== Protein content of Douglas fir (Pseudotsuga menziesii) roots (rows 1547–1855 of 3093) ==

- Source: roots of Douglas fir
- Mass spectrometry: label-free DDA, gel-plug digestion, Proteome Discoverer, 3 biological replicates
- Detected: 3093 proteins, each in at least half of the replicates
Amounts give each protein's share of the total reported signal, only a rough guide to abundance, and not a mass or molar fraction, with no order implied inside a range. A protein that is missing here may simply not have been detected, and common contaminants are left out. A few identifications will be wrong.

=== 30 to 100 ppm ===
id	description
AMYS_HUMAN	
PSME_00000005-RA	Alpha-crystallin domain 32.1, putative isoform 1
PSME_00000034-RA	Plasma membrane
PSME_00000046-RA	sucrose synthase 2
PSME_00000131-RA	ATP-dependent Clp protease ATP-binding subunit clpA homolog CD4B, chloroplastic
PSME_00000179-RA	ADP-ribosylation factor GTPase-activating protein AGD7
PSME_00000241-RA	translation initiation factor eIF-2B subunit beta isoform X2
PSME_00000265-RA	xylose isomerase
PSME_00000597-RA	molybdopterin biosynthesis protein CNX1
PSME_00000653-RA	catalytic, putative
PSME_00000817-RA	SAL1 phosphatase-like
PSME_00000880-RA	Succinate dehydrogenase 5
PSME_00000960-RA	expansin-A1
PSME_00000982-RA	UPF0587 protein C1orf123
PSME_00001027-RA	coiled-coil domain-containing protein 25
PSME_00001080-RA	probable beta-D-xylosidase 5
PSME_00001415-RA	argininosuccinate lyase, chloroplastic
PSME_00001427-RA	short-chain dehydrogenase/reductase family protein
PSME_00001470-RA	proline synthase co-transcribed bacterial homolog protein isoform X2
PSME_00001498-RA	glucan endo-1,3-beta-glucosidase 7
PSME_00001513-RA	isoflavone reductase homolog
PSME_00001542-RA	ADP-glucose phosphorylase
PSME_00001565-RA	probable phospholipid hydroperoxide glutathione peroxidase
PSME_00001669-RA	cysteine-type peptidase, putative
PSME_00001725-RA	cystathionine beta-lyase, putative
PSME_00001769-RA	probable phenylalanine--tRNA ligase alpha subunit isoform X1
PSME_00001805-RA	mitochondrial acidic protein MAM33-like
PSME_00001852-RA	apoptosis-inducing factor homolog B-like
PSME_00001971-RA	H(\+)-transporting atpase plant/fungi plasma membrane type, putative
PSME_00002246-RA	reticuline oxidase
PSME_00002442-RA	dolichyl-diphosphooligosaccharide--protein glycosyltransferase 48 kDa subunit
PSME_00002804-RA	P-loop containing nucleoside triphosphate hydrolases superfamily protein isoform 2
PSME_00002859-RA	elongation factor Ts, mitochondrial
PSME_00002982-RA	Uncharacterized protein L484_022390
PSME_00003541-RA	lipase-like PAD4
PSME_00003544-RA	lipase-like PAD4
PSME_00003697-RA	replication protein A 32 kDa subunit A
PSME_00003738-RA	ATP-dependent zinc metalloprotease FTSH 2
PSME_00003877-RA	sucrose synthase 2
PSME_00003922-RA	serine carboxypeptidase 1
PSME_00003973-RA	ABC transporter F family member 3
PSME_00004073-RA	Trypsin family protein
PSME_00004113-RA	4-hydroxy-tetrahydrodipicolinate reductase 2, chloroplastic
PSME_00004199-RA	calcium-dependent protein kinase 1-like
PSME_00004217-RA	mannosyl-oligosaccharide 1,2-alpha-mannosidase MNS3 isoform X2
PSME_00004314-RA	uninformative
PSME_00004341-RA	11-beta-hydroxysteroid dehydrogenase 1B
PSME_00004388-RA	peroxidase 5-like
PSME_00004401-RA	FRIGIDA-like protein 3
PSME_00004437-RA	aminopeptidase M1
PSME_00004438-RA	aminopeptidase M1
PSME_00004716-RA	valine--tRNA ligase
PSME_00004957-RA	protein disulfide isomerase-like 1-5
PSME_00004980-RA	stem-specific protein TSJT1-like
PSME_00005056-RA	CO(2)-response secreted protease
PSME_00005252-RA	subtilisin-like protease
PSME_00005300-RA	carbamoyl-phosphate synthase large chain, chloroplastic-like
PSME_00005305-RA	succinate dehydrogenase subunit 6, mitochondrial
PSME_00005399-RA	glutamine--tRNA ligase
PSME_00005401-RA	glutamine--tRNA ligase
PSME_00005604-RA	asparagine synthetase
PSME_00005643-RA	probable phospholipid hydroperoxide glutathione peroxidase
PSME_00005757-RA	3-ketoacyl-CoA reductase 1 isoform 1
PSME_00005897-RA	eukaryotic translation initiation factor 3 subunit J-like isoform X2
PSME_00005937-RA	calnexin homolog
PSME_00006091-RA	THUMP domain-containing protein 1 homolog
PSME_00006238-RA	glucose-1-phosphate adenylyltransferase large subunit 1
PSME_00006420-RA	conserved oligomeric Golgi complex subunit 3
PSME_00006470-RA	methylthioribose-1-phosphate isomerase
PSME_00006539-RA	ran-binding protein 10 isoform X1
PSME_00006614-RA	aldehyde dehydrogenase family 3 member H1
PSME_00006796-RA	U2 small nuclear ribonucleoprotein B''
PSME_00007206-RA	protein BONZAI 1-like
PSME_00007228-RA	pumilio homolog 2-like
PSME_00007835-RA	thioredoxin H-type-like
PSME_00007928-RA	presequence protease 2, chloroplastic/mitochondrial-like isoform X2
PSME_00007931-RA	LOW QUALITY PROTEIN: presequence protease 1, chloroplastic/mitochondrial-like, partial
PSME_00008210-RA	histone H2A.1
PSME_00008229-RA	chaperone protein dnaJ 15-like isoform X2
PSME_00008477-RA	putative germin-like protein 2-1
PSME_00008666-RA	peroxidase 72-like
PSME_00008982-RA	phosphoribosylglycinamide formyltransferase, chloroplastic
PSME_00009109-RA	dynamin-related protein 3A-like
PSME_00009173-RA	protein TIC110, chloroplastic-like
PSME_00009246-RA	probable glucan 1,3-alpha-glucosidase
PSME_00009529-RA	general transcriptional corepressor ssn6 isoform X1
PSME_00010325-RA	probable 3-hydroxyacyl-CoA dehydrogenase F54C8.1
PSME_00010825-RA	methylcrotonoyl-CoA carboxylase beta chain, mitochondrial
PSME_00010934-RA	peptidyl-prolyl cis-trans isomerase CYP40
PSME_00011005-RA	importin beta-like SAD2
PSME_00011120-RA	peroxisomal fatty acid beta-oxidation multifunctional protein AIM1-like
PSME_00011144-RA	putative fructokinase-5 isoform X2
PSME_00011218-RA	dnaJ homolog 1, mitochondrial-like
PSME_00011245-RA	CBS domain-containing protein CBSCBSPB5 isoform X1
PSME_00011378-RA	subtilisin-like protease isoform X1
PSME_00011426-RA	SUN domain-containing protein 3 isoform X1
PSME_00011481-RA	late embryogenesis abundant protein Lea14-A
PSME_00011569-RA	ubiquitin thioesterase otubain-like
PSME_00011781-RA	prolyl endopeptidase
PSME_00011903-RA	heat shock protein
PSME_00012234-RA	vesicle-associated protein 4-1
PSME_00012288-RA	serine carboxypeptidase-like 42
PSME_00012675-RA	GDSL esterase/lipase At4g01130
PSME_00012696-RA	heterogeneous nuclear ribonucleoprotein Q-like
PSME_00012845-RA	60S ribosomal protein L7a
PSME_00013095-RA	2-oxoglutarate dehydrogenase, mitochondrial
PSME_00013308-RA	BAG family molecular chaperone regulator 1
PSME_00013324-RA	lipase-like PAD4
PSME_00013355-RA	threonine--tRNA ligase, mitochondrial
PSME_00013533-RA	protoporphyrinogen oxidase, mitochondrial isoform X1
PSME_00013611-RA	probable fructokinase-6, chloroplastic
PSME_00013743-RA	developmentally-regulated G-protein 3
PSME_00013768-RA	LIM domain-containing protein WLIM1 isoform X1
PSME_00013780-RA	pto-interacting protein 1
PSME_00013834-RA	probable glutamate dehydrogenase 3
PSME_00013870-RA	probable hydroxyacylglutathione hydrolase 2, chloroplast-like
PSME_00013966-RA	Aspartic proteinase Asp1 precursor, putative
PSME_00014088-RA	ATP synthase CF1 alpha subunit (chloroplast) (chloroplast)
PSME_00014106-RA	chaperone protein ClpB3, chloroplastic isoform X2
PSME_00014172-RA	neutral alpha-glucosidase C isoform X2
PSME_00014217-RA	low-temperature-induced cysteine proteinase
PSME_00014451-RA	protein argonaute 2-like
PSME_00014859-RA	gamma-glutamyltranspeptidase 3 isoform X2
PSME_00014992-RA	NAD(P)-binding Rossmann-fold superfamily protein isoform 2, partial
PSME_00015016-RA	nuclear valosin-containing protein-like isoform X1
PSME_00015091-RA	beta-glucosidase 12-like isoform X2
PSME_00015383-RA	GDSL esterase/lipase At1g74460
PSME_00015524-RA	RNA-binding family protein
PSME_00016249-RA	thiamine thiazole synthase 2, chloroplastic-like
PSME_00016293-RA	deSI-like protein At4g17486
PSME_00016421-RA	L-ascorbate oxidase
PSME_00016664-RA	WD repeat-containing protein 48
PSME_00017034-RA	40S ribosomal protein S12-like
PSME_00017177-RA	dynamin-related protein 3A
PSME_00017219-RA	uncharacterized GPI-anchored protein At1g61900-like
PSME_00017412-RA	26S proteasome non-ATPase regulatory subunit 9 isoform X1
PSME_00017488-RA	beta-galactosidase-like
PSME_00017674-RA	probable methyltransferase PMT14
PSME_00017714-RA	DEAD-box ATP-dependent RNA helicase 20
PSME_00017871-RA	subtilisin-like protease
PSME_00018060-RA	programmed cell death protein 4-like
PSME_00018126-RA	la-related protein 6B isoform X2
PSME_00018464-RA	malate dehydrogenase
PSME_00018679-RA	70 kDa peptidyl-prolyl isomerase-like isoform X1
PSME_00018818-RA	7-deoxyloganetin glucosyltransferase
PSME_00019001-RA	methionine aminopeptidase 2B-like
PSME_00019172-RA	COBW domain-containing protein 1-like
PSME_00019197-RA	acid phosphatase 1-like
PSME_00019261-RA	protein RST1
PSME_00019285-RA	ribonucleoside-diphosphate reductase large subunit isoform X2
PSME_00019311-RA	nicotinate phosphoribosyltransferase isoform X2
PSME_00019330-RA	reticulon-like protein B1
PSME_00019362-RA	ubiquitin carboxyl-terminal hydrolase isozyme L3 isoform X1
PSME_00019422-RA	33 kDa ribonucleoprotein, chloroplastic
PSME_00019531-RA	LOW QUALITY PROTEIN: probable alkaline/neutral invertase D
PSME_00019615-RA	DNA polymerase alpha subunit B
PSME_00019699-RA	probable xyloglucan endotransglucosylase/hydrolase protein B
PSME_00019784-RA	protein TOC75-3, chloroplastic-like
PSME_00019786-RA	elongation factor 1-gamma
PSME_00020014-RA	vacuolar protein sorting-associated protein 20 homolog 2-like
PSME_00020210-RA	putative glucose-6-phosphate 1-epimerase
PSME_00020211-RA	putative glucose-6-phosphate 1-epimerase
PSME_00020288-RA	uridine kinase-like protein 1, chloroplastic
PSME_00020790-RA	ATP-dependent Clp protease proteolytic subunit-related protein 3, chloroplastic
PSME_00020924-RA	probable cytosolic iron-sulfur protein assembly protein CIAO1 homolog isoform X2
PSME_00020927-RA	glycine-rich RNA-binding protein RZ1A-like
PSME_00021323-RA	probable fructokinase-1
PSME_00021432-RA	
PSME_00022417-RA	protein FLX-like 1
PSME_00022434-RA	ubiquitin carboxyl-terminal hydrolase 14 isoform X2
PSME_00022438-RA	glycerophosphodiester phosphodiesterase GDPD6-like
PSME_00023019-RA	uninformative
PSME_00023201-RA	17.6 kDa class I heat shock protein-like
PSME_00023315-RA	copper chaperone for superoxide dismutase, chloroplastic
PSME_00023415-RA	heterogeneous nuclear ribonucleoprotein 1
PSME_00023602-RA	fructose-1,6-bisphosphatase, cytosolic
PSME_00023723-RA	1-deoxy-D-xylulose 5-phosphate reductoisomerase, chloroplastic
PSME_00023908-RA	stem-specific protein TSJT1-like
PSME_00024073-RA	
PSME_00024378-RA	proteasome subunit alpha type-6
PSME_00024393-RA	proline-rich receptor-like protein kinase PERK15
PSME_00024955-RA	BURP domain protein precursor
PSME_00025102-RA	S-adenosylmethionine synthase 1
PSME_00025265-RA	ankyrin repeat domain-containing protein 2
PSME_00025338-RA	threonine dehydratase biosynthetic, chloroplastic
PSME_00025339-RA	threonine dehydratase biosynthetic, chloroplastic-like
PSME_00025480-RA	callose synthase 3
PSME_00025493-RA	TBC1 domain family member 13-like
PSME_00025544-RA	putative glucose-6-phosphate 1-epimerase
PSME_00025838-RA	proliferating cell nuclear antigen
PSME_00025842-RA	internal alternative NAD(P)H-ubiquinone oxidoreductase A1, mitochondrial-like
PSME_00026021-RA	carboxypeptidase Y-like
PSME_00026591-RA	not_annotated
PSME_00026748-RA	Multimeric translocon complex in the outer envelope membrane 132
PSME_00026778-RA	multiple organellar RNA editing factor 2, chloroplastic-like
PSME_00026859-RA	germin-like protein 5
PSME_00027005-RA	transmembrane emp24 domain-containing protein p24delta3
PSME_00027723-RA	aldehyde dehydrogenase family 3 member H1-like isoform X2
PSME_00027914-RA	arogenate dehydratase/prephenate dehydratase 1, chloroplastic-like isoform X5
PSME_00028051-RA	outer envelope pore protein 16-2, chloroplastic-like isoform X2
PSME_00028086-RA	RNA-binding protein 39
PSME_00028178-RA	retinol dehydrogenase 12-like
PSME_00028197-RA	glycine--tRNA ligase 1, mitochondrial-like
PSME_00028205-RA	single-stranded DNA-binding protein, mitochondrial-like isoform X1
PSME_00028317-RA	NADH-cytochrome b5 reductase-like protein
PSME_00028770-RA	probable methyltransferase PMT26
PSME_00029052-RA	hydroxymethylglutaryl-CoA lyase, mitochondrial-like isoform X1
PSME_00029235-RA	pyruvate decarboxylase 2
PSME_00029766-RA	GHMP kinase-related family protein
PSME_00030154-RA	(+)-neomenthol dehydrogenase-like isoform X1
PSME_00030831-RA	peroxisomal (S)-2-hydroxy-acid oxidase GLO1-like
PSME_00030854-RA	(-)-camphene/tricyclene synthase, chloroplastic-like isoform X2
PSME_00030975-RA	NEDD8-activating enzyme E1 regulatory subunit-like
PSME_00031053-RA	polyadenylate-binding protein RBP45 isoform X1
PSME_00031220-RA	Phosphosulfolactate synthase
PSME_00031495-RA	isoflavone reductase-like protein
PSME_00031543-RA	40S ribosomal protein S2-2-like
PSME_00031660-RA	subtilisin-like protease SBT3.5
PSME_00031742-RA	COBRA-like protein 7
PSME_00031944-RA	not_annotated
PSME_00032049-RA	NADH dehydrogenase
PSME_00032134-RA	probable prolyl 4-hydroxylase 6
PSME_00032420-RA	pirin-like protein isoform X3
PSME_00032525-RA	probable histone-arginine methyltransferase 1.3
PSME_00032582-RA	long chain base biosynthesis protein 2a
PSME_00033303-RA	Uncharacterized protein isoform 2
PSME_00033403-RA	grpE protein homolog, mitochondrial isoform X1
PSME_00033524-RA	L-type lectin-domain containing receptor kinase IV.4-like
PSME_00033802-RA	clavaminate synthase-like protein At3g21360
PSME_00033974-RA	probable UDP-arabinose 4-epimerase 2 isoform X1
PSME_00034293-RA	plastidial pyruvate kinase 2-like
PSME_00034343-RA	core histone H2A/H2B/H3/H4
PSME_00034609-RA	Uncharacterized protein TCM_038232
PSME_00034707-RA	isovaleryl-CoA dehydrogenase, mitochondrial
PSME_00034936-RA	protein TRIGALACTOSYLDIACYLGLYCEROL 2, chloroplastic-like isoform X1
PSME_00035160-RA	4-coumarate--CoA ligase-like 7
PSME_00035266-RA	7-deoxyloganetin glucosyltransferase
PSME_00035373-RA	Olee1-like protein
PSME_00035616-RA	desumoylating isopeptidase 1-like
PSME_00035623-RA	vacuolar protein sorting-associated protein 27 isoform X1
PSME_00035642-RA	sucrose nonfermenting 4-like protein isoform X2
PSME_00035833-RA	probable carboxylesterase 2
PSME_00035998-RA	ras-related protein Rab11C
PSME_00036137-RA	PI-PLC X domain-containing protein At5g67130
PSME_00036156-RA	allene oxide synthase
PSME_00036239-RA	high mobility group B protein 1-like
PSME_00036307-RA	basic 7S globulin-like
PSME_00036544-RA	Lipid transfer protein
PSME_00036591-RA	phosphoglycerate mutase
PSME_00036654-RA	uncharacterized transmembrane protein DDB_G0289901
PSME_00036723-RA	peroxidase 57-like
PSME_00036862-RA	thaumatin-like protein 1
PSME_00037049-RA	DEAD-box ATP-dependent RNA helicase 37-like
PSME_00037078-RA	D-amino-acid transaminase, chloroplastic
PSME_00037876-RA	cell wall integrity protein scw1
PSME_00037911-RA	Xylem bark cysteine peptidase 3 isoform 1
PSME_00037977-RA	heat shock 22 kDa protein, mitochondrial isoform X1
PSME_00038130-RA	mitochondrial carnitine/acylcarnitine carrier-like protein
PSME_00038375-RA	receptor-like protein kinase THESEUS 1
PSME_00038428-RA	chloride conductance regulatory protein ICln
PSME_00038507-RA	BON1-associated protein 2
PSME_00039022-RA	1-aminocyclopropane-1-carboxylate oxidase 3
PSME_00039114-RA	
PSME_00039516-RA	primary amine oxidase
PSME_00039551-RA	putative clathrin assembly protein At2g25430
PSME_00039725-RA	mannan endo-1,4-beta-mannosidase 7
PSME_00039816-RA	DNA-binding protein DDB_G0278111-like isoform X2
PSME_00040148-RA	pyridoxal biosynthesis protein PDX1.3
PSME_00040173-RA	bifunctional epoxide hydrolase 2-like
PSME_00040453-RA	IAA-amino acid hydrolase ILR1-like 5 isoform X1
PSME_00040503-RA	mitochondrial import inner membrane translocase subunit tim54 isoform X2
PSME_00040542-RA	ras-related protein RABA1f
PSME_00040980-RA	5-oxoprolinase
PSME_00042165-RA	
PSME_00042465-RA	uninformative
PSME_00042482-RA	erlin-2-B
PSME_00042516-RA	uninformative
PSME_00042626-RA	probable ribose-5-phosphate isomerase 3, chloroplastic
PSME_00042998-RA	ankyrin repeat and SAM domain-containing protein 6 isoform X1
PSME_00043533-RA	protein EXORDIUM-like 2
PSME_00043687-RA	eukaryotic initiation factor 4A-8
PSME_00043767-RA	not_annotated
PSME_00043986-RA	Uncharacterized protein TCM_046763
PSME_00044249-RA	4-coumarate--CoA ligase-like 10
PSME_00044729-RA	persulfide dioxygenase ETHE1 homolog, mitochondrial isoform X3
PSME_00044973-RA	60S ribosomal protein L6
PSME_00045241-RA	
PSME_00046317-RA	Uncharacterized protein isoform 1
PSME_00046429-RA	zeamatin-like
PSME_00046523-RA	probable protein phosphatase 2C 44
PSME_00047503-RA	2-methylene-furan-3-one reductase-like
PSME_00047618-RA	patellin-6
PSME_00047911-RA	calmodulin
PSME_00048085-RA	acetylglutamate kinase, chloroplastic isoform X3
PSME_00048649-RA	heterogeneous nuclear ribonucleoprotein 1
PSME_00048674-RA	cysteine-rich repeat secretory protein 15
PSME_00048971-RA	peroxidase 5-like
PSME_00049080-RA	peroxidase 72-like
PSME_00049110-RA	4-coumarate--CoA ligase-like 10
PSME_00049447-RA	elongation factor 1-alpha, putative
PSME_00049627-RA	AP-4 complex subunit epsilon isoform X1
PSME_00050230-RA	Uncharacterized oxidoreductase
PSME_00050277-RA	Peptidyl-prolyl cis-trans isomerase Pin1
PSME_00050456-RA	single-stranded DNA-binding protein, mitochondrial
PSME_00052009-RA	truncated FRIGIDA-like protein 1
PSME_00053002-RA	not_annotated
PSME_00053056-RA	neurofilament heavy polypeptide-like
PSME_00054975-RA	arogenate dehydratase 3, chloroplastic
PSME_00056090-RA	uncharacterized TPR repeat-containing protein At1g05150-like isoform X1